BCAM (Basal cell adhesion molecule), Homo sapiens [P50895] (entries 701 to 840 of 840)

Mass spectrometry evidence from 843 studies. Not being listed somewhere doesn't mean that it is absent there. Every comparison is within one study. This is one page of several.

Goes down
• hepatic progenitor cells (day 9 of differentiation) derived from human embryonic stem cells | HNF4A SUMO consensus motif mutant (K365R, D367A) vs wild type, at day 9 | 1.6× (n=4)
• immature hepatocytes (day 16 of differentiation) derived from human embryonic stem cells | HNF4A DNA-binding domain deletion vs wild type, at day 16 | 1.9× (n=4)
• human HepG2 cells | PRMT6 knockout vs none, both in JMJD5 knockout cells | 1.8× (n=3)
• human HFFF-TERT fibroblasts | vaccinia virus 8 h vs 18 h mock | 1.3× (n=3)
• human HFFF-TERT fibroblasts | vaccinia virus 12 h vs 18 h mock | 1.4× (n=3)
• human HFFF-TERT fibroblasts | vaccinia virus 18 h vs 18 h mock | 1.5× (n=3)
• human HMC3 microglial cells | Torin2 (24 h) vs DMSO | 1.5× (n=3)
• human HT-29 colorectal adenocarcinoma cells | 25 µM mitragynine (24 h) vs DMSO vehicle | 1.6× (n=5)
• human Huh7 hepatoma cells | MERS-CoV infection (24 h) vs mock | 2.4× (n=3)
• proliferative early-passage human IMR90 lung fibroblasts | Inflachromene (5 days) vs untreated | 1.6× (n=3)
• human hiPSC-derived Ngn2-induced neurons vs human hiPSCs | Ngn2-induced neurons (18 days) vs hiPSCs | 2.6× (n=2)
• H9 human embryonic stem cells differentiating into induced neurons by NGN2 induction | day 6 vs day 0 of neuronal differentiation | 1.4× (n=2)
• H9 human embryonic stem cells differentiating into induced neurons by NGN2 induction | day 8 vs day 0 of neuronal differentiation | 1.3× (n=2)
• H9 human embryonic stem cells differentiating into induced neurons by NGN2 induction | day 12 vs day 0 of neuronal differentiation | 1.4× (n=2)
• human iPSC-derived NGN2-induced glial-free excitatory neurons (igNeurons) differentiated from iPSCs | 9 days of differentiation vs undifferentiated iPSCs | 3.4× (n=3)
• human iPSC-derived cells carrying doxycycline-inducible NGN2, cultured feeder-free | day 7 of neuronal induction vs undifferentiated iPSCs | 3.3× (n=3)
• human iPSC-derived cells carrying doxycycline-inducible NGN2, cultured feeder-free | day 14 of neuronal induction vs undifferentiated iPSCs | 2.7× (n=3)
• infrarenal abdominal aorta tissue from human adults | aneurysm tissue without thrombus vs control aorta | 3× (n=5)
• human iPSC-derived endothelial cells vs human induced pluripotent stem cells | iPSC-derived endothelial cells (day 21) vs undifferentiated iPSCs | 3× (n=3)
• human KOLF2.1J iPSCs differentiated into neurons in culture | day 10 of neuronal differentiation vs undifferentiated iPSCs | 2.5× (n=5)
• human NGN3-inducible iPSC-derived neurons (NGN3m line) differentiated in culture | day 1 vs day 0 of doxycycline-induced NGN3 differentiation | 1.7× (n=3)
• human NGN3-inducible iPSC-derived neurons (NGN3m line) differentiated in culture | day 3 vs day 0 of doxycycline-induced NGN3 differentiation | 7.3× (n=3)
• human iPSC-derived (KOLF2.1J) neurons differentiated for 21 days | HSV-1 (MOI 0.1, 5 days) vs mock infection | 2.8× (n=3)
• human iPSC-derived (KOLF2.1J) neurons differentiated for 21 days | HSV-1 (MOI 1, 5 days) vs mock infection | 3.2× (n=3)
• human Ff-I01 iPSCs differentiated into hepatocyte-like cells in 2D culture | day 7 of differentiation vs day 0 iPSCs | 1.6× (n=3)
• human jejunal enteroids derived from adult stem cells | basal-out suspension culture vs Matrigel culture, both in differentiation medium for 6 days | 9× (n=4)
• human jejunal enteroids derived from adult stem cells | apical-out suspension culture vs Matrigel culture, both in differentiation medium for 6 days | 2× (n=4)
• human JMSU1 bladder cancer cells | erdafitinib-resistant vs parental | 2.4× (n=3)
• human KGN granulosa tumor cells | PUM2 siRNA vs non-targeting siRNA | 1.7× (n=3)
• adjacent non-tumour kidney tissue from patients with chromophobe renal cell carcinoma | chromophobe renal cell carcinoma tumour vs adjacent healthy kidney tissue | 2× (n=10)
• kidney organoids differentiated from human induced pluripotent stem cells | day 34 vs day 22 of differentiation | 4.5× (n=3)
• human LNCaP prostate cancer cells vs human RWPE-1 benign prostate epithelial cells | LNCaP prostate cancer cells vs benign RWPE-1 cells, both in MEM | 22× (n=3)
• human LNCaP cells grown in charcoal-stripped serum medium | 10 nM R1881 vs ethanol vehicle | 1.5× (n=3)
• human LNCaP cells | compound T (48 h) vs DMSO | 3.2× (n=3)
• lung tissue biopsies from adult patients | idiopathic pulmonary fibrosis vs control | 2.7× (n=11)
• surgically resected lung tissue from lung adenocarcinoma patients | lung adenocarcinoma vs matched adjacent normal lung | 1.8× (n=22)
• lung tissue of non-small cell lung cancer patients | lung tumor vs normal tumor-adjacent tissue | 5.5× (n=25)
• insoluble ECM fraction of human lung tissue | idiopathic pulmonary fibrosis vs non-ILD control | 9.6× (n=5)
• soluble protein fraction of human lung tissue | idiopathic pulmonary fibrosis vs non-ILD control | 4.9× (n=5)
• airway cells laser-microdissected from human lung tissue sections | fibrotic honeycomb airways vs non-fibrotic control airways | 2.2× (n=6)
• human LX-2 hepatic stellate cell line lysates | TGF-β1 vs untreated | 1.5× (n=6)
• human MCF-7 breast cancer cells | FGF2 (24 h) vs control | 1.7× (n=3)
• human MCF-7 breast cancer cells | FGF4 (24 h) vs control | 2.1× (n=3)
• human MCF7 breast cancer cells | CDS2 knockout vs control sgRNA | 1.7× (n=4)
• serum-free culture medium of human MDA-MB-231 breast cancer cells | palbociclib (7 days) vs DMSO | 1.3× (n=3)
• human MDA-MB-435 cells | CPYPP (10 µM, 24 h) vs untreated | 1.8× (n=2)
• human MDA-MB-468 breast cancer cells | CD44 siRNA knockdown vs control | 1.4× (n=3)
• human NCI-H2030 lung cancer cells | CDS2 knockout vs control sgRNA | 1.9× (n=4)
• human N/TERT keratinocytes grown on fibronectin-coated dishes for 96 h | HPV8 E7 expression vs empty vector | 4.7× (n=6)
• human high-grade serous ovarian cancer cells | BCL2 inhibitor (72 h) vs DMSO | 2× (n=3)
• cell surface proteins of human OVCAR-8 ovarian cancer cells | ATG9A knockout vs sgGAL4 control | 1.5× (n=3)
• pancreatic cells differentiated in vitro from human embryonic stem cell line HUES8 | day 59 duct-like organoids vs day 13 pancreatic progenitors | 2.2× (n=3)
• human PaTu-8902 pancreatic cancer cells | 5 uM brequinar (7 days) vs DMSO | 1.6× (n=3)
• human PC3 prostate cancer cells vs human RWPE-1 benign prostate epithelial cells | PC3 prostate cancer cells vs benign RWPE-1 cells, both in MEM | 4.2× (n=3)
• right ventricular myocardium of human hearts | HFrEF with right ventricular dysfunction vs non-failing donor hearts | 1.5× (n=10)
• human RPE1 cells arrested in G1 with palbociclib | palbociclib alone (enlarged) vs palbociclib plus Torin1 for 6 days | 2× (n=3)
• human RPE1 cells arrested in G1 with palbociclib | enlarged cells vs contact-inhibited cells, both in palbociclib for 6 days | 1.4× (n=3)
• human SK-BR-3 breast cancer cells | lapatinib plus human serum vs lapatinib alone | 1.8× (n=2)
• human SKBR3 cells | 10-fold excess cysteine vs complete medium (24 h) | 1.9× (n=3)
• full-thickness skin biopsies from leg wounds of healthy older adults | 7 days after wounding vs 1 day after wounding | 1.5× (n=14)
• human pluripotent stem cells differentiating into cerebral organoids | 4 days vs 0 min of differentiation | 1.4× (n=4)
• human pluripotent stem cells differentiating into cerebral organoids | 8 days vs 0 min of differentiation | 1.4× (n=4)
• human SW620 colorectal adenocarcinoma cells vs human SW480 colorectal adenocarcinoma cells | SW620 vs SW480 cells | 1.5× (n=3)
• intact dorsal forebrain-enriched telencephalic organoids grown from human H9 embryonic stem cells | day 60 vs day 40 | 1.7× (n=3)
• formalin-fixed paraffin-embedded testis biopsies from men with azoospermia | hypospermatogenesis vs obstructive azoospermia with normal spermatogenesis | 1.5× (n=9)
• formalin-fixed paraffin-embedded testis biopsies from men with azoospermia | Sertoli cell only syndrome vs obstructive azoospermia with normal spermatogenesis | 1.7× (n=9)
• undifferentiated human THP-1 monocytic cells | 20 nm ammonium gold nanoparticles (15 µg/mL, 24 h) vs untreated | 2.1× (n=3)
• human U251 glioblastoma cells | 10 µM L41 (72 h) vs untreated | 2.1× (n=3)
• human U251 glioblastoma cells | 10 µM ALGERNON (72 h) vs untreated | 1.6× (n=3)
• human U-2 OS osteosarcoma cells | CPSF6 knockdown vs non-silencing control, both at 37 °C | 1.8× (n=4)
• human U-2 OS osteosarcoma cells | CPSF6 knockdown vs non-silencing control, both at 32 °C | 2.7× (n=4)
• human U-2 OS osteosarcoma cells | CPSF6 knockdown vs non-silencing control, both at 39 °C | 2.3× (n=4)
• human umbilical vein endothelial cells (HUVEC) cultured under flow or static conditions | oscillatory shear stress vs static | 1.6× (n=4)
• human UM-Chor1 chordoma cells expressing Cas9 | TBXT-inhibiting DARPin D4 vs control DARPin E3_5, both with non-targeting sgRNA | 2.5× (n=3)
• human UM-Chor1 chordoma cells expressing Cas9 | TBXT-inhibiting DARPin D4 vs control DARPin E3_5, both with IGFBP3 knockout | 2.2× (n=3)
• urine of adult people | CKD stage 3 vs healthy controls | 9.5× (n=6)
• urine of adult people | CKD stage 5 vs healthy controls | 10× (n=6)
• urine of adult people | CKD stage 5 vs CKD stage 1 | 8.9× (n=9)
• urine of people in living kidney transplantation | recipients 4 weeks after transplantation vs donors before transplantation | 2.2× (n=23)
• urine of people in living kidney transplantation | recipients 1 year after transplantation vs donors before transplantation | 2.7× (n=4)
• uterine fibroid tissue from women undergoing surgery vs uterine myometrium tissue from women undergoing surgery for uterine fibroids | fibroid vs myometrium | 1.4× (n=39)
• tissue-engineered human veins | reconditioning with whole blood vs decellularized | 1.4× (n=15)
• human VL-17A cells (HepG2 derivative overexpressing alcohol dehydrogenase and CYP2E1) | 100 mM ethanol for 48 h vs untreated | 1.6× (n=5)
• secreted proteins in culture medium of human WI-26 fibroblasts | GRASP55 knockout vs wild type | 2.6× (n=4)

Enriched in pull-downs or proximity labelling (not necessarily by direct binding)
• surface-biotinylated proteins from immortalized human astrocyte cell line | biotin-labelled surface pull-down vs no-biotin control | quantified only in Astro biotin (n=3)
• streptavidin pull-downs of surface proximity-biotinylated proteins from human BLM melanoma cells | anti-PD-L1 proximity biotinylation pull-down vs IgG1 isotype control | 5.9× (n=3)
• avidin pull-downs from cultured human epithelial cells surface-labelled on ice | furan-biotin BF with NBS oxidation vs DMSO only | quantified only in BF + NBS (n=3)
• avidin pull-downs from cultured human epithelial cells surface-labelled on ice | furan-biotin BF6 with NBS oxidation vs DMSO only | quantified only in BF6 + NBS (n=3)
• neutravidin pull-downs of clicked probe-labeled proteins from human epithelial cancer cells | x-alk-IAA probe with UV vs DMSO vehicle | 2.3× (n=4)
• cell surface of human 293T cells | biotinylated glycoproteins vs non-biotinylated background, parental cells | 95× (n=4)
• cell surface of human 293T cells | biotinylated glycoproteins vs non-biotinylated background, TECPR2 mutant cells | 79× (n=4)
• acyl-biotin exchange pull-downs from human HEK293T cells | with hydroxylamine vs without hydroxylamine | 5.8× (n=2)
• click chemistry streptavidin pull-downs (hydroxylamine eluted) from human HEK293T cells | alk-16 labelling vs DMSO, both hydroxylamine eluted | quantified only in alk-16 (n=3)
• GFP-Trap pull-downs from lentivirally transduced human HUVECs | mEGFP-SEC22B pull-down vs mEGFP alone pull-down | quantified only in SEC22B-GFP (n=3)
• anti-GFP pull-downs from human MCF-7 cells overexpressing GFP-tagged proteins vs anti-GFP pull-downs from human MCF-7 cells overexpressing GFP | GFP-TSPN6 pull-down vs GFP alone | 120× (n=4)
• surface-biotinylated proteins from human NCH82 glioblastoma cells | biotin-labelled surface pull-down vs no-biotin control | quantified only in NCH82 biotin (n=3)
• streptavidin pull-downs from patient-derived glioblastoma culture U3017MG | surface-biotinylated capture vs control capture, hypoxia | 16× (n=3)
• streptavidin pull-downs from patient-derived glioblastoma culture U3017MG | endocytosed biotinylated capture vs control capture, hypoxia | 6× (n=3)
• streptavidin-type (NeutrAvidin) enrichment of probe-labelled proteins from human SJSA-1 cells | OB-b3 probe vs parent compound OB-b alone | 2.4× (n=4)
• biotin-neutravidin enrichments of photo-crosslinked, clicked proteins from human SJSA-1 osteosarcoma cells | probe PP-2 vs parent compound without probe | quantified only in probe (n=4)
• human SK-BR-3 cells labelled with trastuzumab-PEG12-deazaflavin conjugate and diazirine-biotin vs human SK-BR-3 cells labelled with IgG-PEG12-deazaflavin conjugate and diazirine-biotin | trastuzumab-PEG12-deazaflavin vs IgG-PEG12-deazaflavin control | 3× (n=3)

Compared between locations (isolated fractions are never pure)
• Homo sapiens A549 cells | late vs early endosomes, infected without amphotericin B | 1.9× lower (n=3)
• Homo sapiens | primary adipocytes vs stromal vascular fraction | 2.1× lower (n=7)
• guanidine-HCl extracts of thoracic aortic aneurysm tissue from patients | anion exchange late peak vs protein extract | 4.6× higher (n=3)
• guanidine-HCl extracts of thoracic aortic aneurysm tissue from patients | anion exchange early peak vs protein extract | 5.7× higher (n=3)
• guanidine-HCl extracts of thoracic aortic aneurysm tissue from patients | heparin cation exchange peak vs protein extract | 3.3× lower (n=4)
• extracellular vesicles isolated by density gradient from postmortem brain tissue of individuals with Alzheimer's disease | density fraction 8 vs fraction 1 | 3.4× lower (n=5)
• small extracellular vesicles from human cardiac progenitor cell cultures, SEC-separated | P1 vs P2 subpopulation | 2.2× higher (n=4)
• Homo sapiens | artery vs adjacent parenchyma, non-demented control | quantified only in Control artery (n=4)
• cortical brain tissue of healthy adult humans | isolated cerebral vessels vs bulk cortical tissue | 14× higher (n=4)
• Homo sapiens cerebrospinal fluid | extracellular vesicles vs input CSF | 2.6× lower (n=2, technical repeats)
• conditioned medium of human DiFi colorectal cancer cells | supermeres vs extracellular vesicle pellet, 2D culture | 7.3× higher (n=3)
• conditioned medium of human DiFi colorectal cancer cells | supermeres vs extracellular vesicle pellet, 3D culture | 20× higher (n=3)
• Homo sapiens | embryonic stem cells vs foreskin fibroblasts | quantified only in hESCs (n=3)
• laser-capture microdissected formalin-fixed lung tissue from humans | epithelium overlying fibroblastic foci vs IPF alveoli | 4.6× lower (n=11)
• laser-microdissected epithelial cells from human fallopian tube lesions and high-grade serous carcinoma | FOXJ1-positive vs FOXJ1-negative epithelium | 2.1× lower (n=25)
• laser-capture microdissected formalin-fixed lung tissue from humans | fibroblastic foci vs IPF alveoli | 3.6× lower (n=12)
• Homo sapiens | fibroblasts vs iPSCs | 5.3× lower (n=3)
• Homo sapiens | foreskin fibroblasts vs H9 embryonic stem cells | 1.4× lower (n=3)
• Homo sapiens | HCT116 vs HCT15 cells, both with BSA vehicle | 4.2× lower (n=6)
• Homo sapiens | HepG2 cells vs PH5CH hepatocytes | 1.9× higher (n=3)
• Homo sapiens | HT-29 cells vs iPSCs | 2.7× higher (n=3)
• Homo sapiens | Huh-7 Lunet hepatoma cells vs HEK293 cells | quantified only in Huh-7 Lunet (n=4)
• Homo sapiens | HUVECs vs iPSCs | 6.3× lower (n=3)
• Homo sapiens | hiPS cells vs HEK293 cells, both carrying inducible KRAB-dCas9 | 22× higher (n=3)
• Homo sapiens | KURAMOCHI vs OVSAHO cells | 6.9× higher (n=6)
• Homo sapiens | KURAMOCHI vs NIHOVCAR3 cells | 11× higher (n=6)
• Homo sapiens | KURAMOCHI vs CAOV3 cells | 14× higher (n=6)
• Homo sapiens | islets vs exocrine tissue, non-pregnant | 1.6× higher (n=6)
• Homo sapiens | PC3 vs 22RV1 cells, both vehicle controls in full medium | 2.2× lower (n=2)
• Homo sapiens | RKO cells vs iPSCs | 6.4× lower (n=3)
• Homo sapiens cell surface | RS4;11 B-ALL cells vs EBV B lymphoblastoid cells | quantified only in RS4;11 (n=3)
• Homo sapiens | SCC-25 cells vs HSC-6 cells | 2.8× higher (n=3)
• Homo sapiens | skull vs pelvis | 2.1× higher (n=15)
• Homo sapiens | skull vs vertebra | 1.7× higher (n=15)
• Homo sapiens | subacromial bursa vs supraspinatus tendon | 2.5× higher (n=7)
• Homo sapiens trophectoderm stem cells | extracellular vesicles vs whole cell lysate | 7.5× higher (n=6)

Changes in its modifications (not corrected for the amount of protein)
• S596 phosphorylation (P50895): human DLD-1 cells | 10% serum (10 min) vs untreated | 34× lower (n=4)
• S621 phosphorylation (P50895): human NCI-H358 lung cancer cells | MRTX1257 (72 h) vs DMSO | 1.9× higher (n=4)
• S621 phosphorylation (P50895): human iPSC-derived alveolar epithelial type 2 cells carrying doxycycline-inducible KRAS G12D | doxycycline-induced KRAS G12D vs vehicle | 1.4× lower (n=4)